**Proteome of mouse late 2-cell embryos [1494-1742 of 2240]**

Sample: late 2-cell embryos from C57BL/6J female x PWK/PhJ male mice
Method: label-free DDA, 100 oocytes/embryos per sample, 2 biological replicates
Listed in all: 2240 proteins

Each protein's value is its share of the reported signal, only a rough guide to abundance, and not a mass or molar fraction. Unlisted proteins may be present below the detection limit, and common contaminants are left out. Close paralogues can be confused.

Gene name,Amount (ppm),Seen in
Tom1l2,16,2/2
Phf5a,16,2/2
Rae1,16,1/2
Ndufs8,16,2/2
Ndufc2,16,2/2
Kyat3,16,2/2
Zdhhc20,16,1/2
Ap2a2,16,1/2
Atp6v0a1,16,2/2
Rps5,16,1/2
Crabp2,16,2/2
Dpm1,16,2/2
Dlgap5,16,2/2
Prc1,16,2/2
Tulp3,16,2/2
Gcc2,16,2/2
Actbl2,16,1/2
Camsap3,16,2/2
Fyco1,15,2/2
Slc25a10,15,2/2
Sfn,15,1/2
Tsnax,15,1/2
Nck1,15,2/2
Mcee,15,2/2
Hsbp1,15,1/2
Acsf2,15,2/2
Nme1,15,1/2
Itpr1,15,2/2
Alg1,15,2/2
Acad11,15,2/2
Bcap29,15,2/2
Rpl8,15,1/2
Ppa2,15,2/2
Eif4h,15,1/2
Dnajb1,15,2/2
Cnot3,15,2/2
Trnt1,15,2/2
Cc2d1b,15,2/2
Syap1,15,2/2
Racgap1,15,2/2
Twf2,15,2/2
Lamtor4,15,1/2
Mtarc2,15,2/2
Prkd1,15,1/2
Wdr11,15,2/2
Prkab1,15,2/2
Dera,15,2/2
Acat2,15,2/2
Snap29,14,2/2
Srsf3,14,1/2
Ssr1,14,1/2
Pin4,14,1/2
Khsrp,14,2/2
Knstrn,14,2/2
Mfn1,14,2/2
Odr4,14,1/2
Snrpa1,14,1/2
Cmas,14,2/2
Ube2t,14,2/2
Prkag1,14,2/2
Ccdc136,14,1/2
Rpl30,14,1/2
Kiaa2013,14,2/2
Cdc42bpb,14,2/2
Snx3,14,2/2
Cyth2,14,2/2
Napg,14,2/2
Enoph1,14,2/2
Xrcc5,14,2/2
Api5,14,2/2
Tnks1bp1,13,2/2
Ezh2,13,1/2
Cip2a,13,2/2
Ndufaf7,13,2/2
Fkbp8,13,2/2
Sf3b3,13,2/2
Sytl4,13,2/2
Rnf25,13,2/2
Mospd2,13,2/2
Fmnl3,13,2/2
Hypk,13,1/2
Srp54,13,2/2
Ndufs5,13,2/2
Ppip5k2,13,2/2
Vamp8,13,1/2
Eif2b2,13,1/2
Ddx39a,13,2/2
Mtr,13,2/2
Pter,13,2/2
Otub2,13,2/2
Trappc13,13,2/2
Calb1,13,1/2
Senp8,13,2/2
Trappc12,13,2/2
Dpy30,13,2/2
Dnajb6,13,1/2
Flii,13,2/2
Vps33b,13,1/2
Fam221a,13,2/2
Rad51,13,2/2
Myo1c,13,2/2
Ufsp2,13,2/2
Hsdl1,13,2/2
Rab38,12,2/2
Ppfibp2,12,2/2
Birc6,12,2/2
Mrpl12,12,1/2
Vars1,12,2/2
Gart,12,2/2
Atad3a,12,2/2
Calcoco1,12,1/2
Ppih,12,1/2
Vps52,12,2/2
Ptpn6,12,2/2
Mia2,12,2/2
Ubr2,12,2/2
Nhlrc2,12,2/2
Galk1,12,2/2
Gltp,12,2/2
Csnk1a1,12,2/2
Epg5,12,2/2
Clcc1,12,1/2
Srsf7,12,1/2
Map2k2,12,1/2
Odf1,12,1/2
Ttc1,12,2/2
Rsl1d1,12,1/2
Ddx46,12,2/2
Pex5,12,1/2
Cd151,12,2/2
Vipas39,12,2/2
Rras2,12,1/2
Capn7,12,2/2
Micos10,12,1/2
Fnta,12,2/2
Rpl21,11,2/2
Adam10,11,1/2
Ube2z,11,1/2
Srp9,11,2/2
Rps15a,11,1/2
Psme4,11,1/2
Uvrag,11,2/2
Carmil1,11,2/2
Erlec1,11,2/2
Mcmbp,11,2/2
Cmpk2,11,2/2
Msrb3,11,1/2
Rnf14,11,2/2
Mix23,11,1/2
Atp6v0a2,11,2/2
Atg7,11,2/2
Mtmr9,11,1/2
Sorbs1,11,1/2
Mien1,11,1/2
Eif3h,11,2/2
Trappc3,11,1/2
Palm3,11,2/2
Msra,11,1/2
Ufd1,11,1/2
Pygb,11,2/2
Diablo,11,2/2
Aspm,11,2/2
Usp19,11,2/2
Bsg,11,1/2
Tbc1d9b,11,2/2
Fdps,11,2/2
Actl6a,11,1/2
Arhgef7,11,2/2
Nup160,11,1/2
Cd9,11,1/2
Rbm8a,11,1/2
Scamp2,10,2/2
Q8BGC1,10,2/2
Nudt9,10,2/2
Dnpep,10,1/2
Pfas,10,1/2
Vps45,10,2/2
Hccs,10,1/2
Sec62,10,1/2
Arhgap17,10,2/2
Arl8a,10,1/2
Trappc4,10,2/2
Asz1,10,1/2
Msh2,10,2/2
Rbmxl1/Rbmx,10,1/2
Acadsb,10,1/2
Map4k5,10,2/2
Zc3h6,10,2/2
Wdr47,10,2/2
Fkbp3,10,1/2
Ndufb7,10,1/2
Wbp2,9.9,1/2
Agfg1,9.9,1/2
Ap3m1,9.9,2/2
Sec23ip,9.9,2/2
Timm50,9.8,2/2
Pigk,9.8,2/2
Anp32e,9.7,1/2
Camsap1,9.7,2/2
Zbtb8os,9.6,2/2
Cpa1,9.6,1/2
Zfpl1,9.5,1/2
Sdhc,9.5,1/2
Ctnnd1,9.5,1/2
Prodh,9.4,1/2
Pank3,9.4,1/2
Hsd17b7,9.4,1/2
Tbcc,9.4,1/2
Vcpip1,9.4,1/2
Sh3bgrl2,9.4,1/2
Tex2,9.4,1/2
Magi1,9.3,1/2
Dhx9,9.3,2/2
Rtn3,9.3,1/2
Cpne1,9.3,1/2
Prkaca,9.3,1/2
Retreg3,9.3,2/2
Ube2a/Ube2b,9.2,1/2
Cstf2/Cstf2t,9.2,1/2
Pstpip1,9.2,2/2
Trim32,9.2,2/2
Gtse1,9.2,1/2
Stx8,9.1,1/2
Gstk1,9.1,1/2
Ppp4c,9.1,1/2
Eif1b,9.1,1/2
Dhx15,9.1,2/2
Cnot2,9.1,1/2
Dpm3,9,2/2
Slc15a4,9,2/2
Natd1,9,1/2
Fars2,9,2/2
Cuta,9,1/2
Bola1,9,1/2
Ero1b,9,1/2
Fam107b,8.9,1/2
Gpcpd1,8.9,2/2
Csmd3,8.9,1/2
Washc2,8.9,1/2
Nras,8.9,1/2
Hmces,8.8,2/2
Nif3l1,8.8,1/2
Timm8a1/Timm8a2,8.8,1/2
Ube2e1,8.8,1/2
Srp68,8.8,1/2
Arpc1a,8.8,2/2
Suz12,8.8,2/2
Akt3,8.8,2/2
Stx2,8.7,2/2